**UDP-glucose 6-dehydrogenase (BT_0829) in Bacteroides thetaiotaomicron**

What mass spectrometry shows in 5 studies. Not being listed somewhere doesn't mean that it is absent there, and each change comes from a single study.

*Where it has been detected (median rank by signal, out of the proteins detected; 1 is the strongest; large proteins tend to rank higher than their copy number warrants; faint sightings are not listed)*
- cultured cells | rank 750 of 1900 (4 studies, 580 to 860)
- cultured cells (Bacteroides thetaiotaomicron with Agathobacter rectalis) | rank 800 of 2000 (1 study)

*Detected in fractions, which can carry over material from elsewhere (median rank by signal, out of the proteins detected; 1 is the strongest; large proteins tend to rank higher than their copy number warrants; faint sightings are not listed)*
- cultured cells, membranes | rank 870 of 3200 (1 study)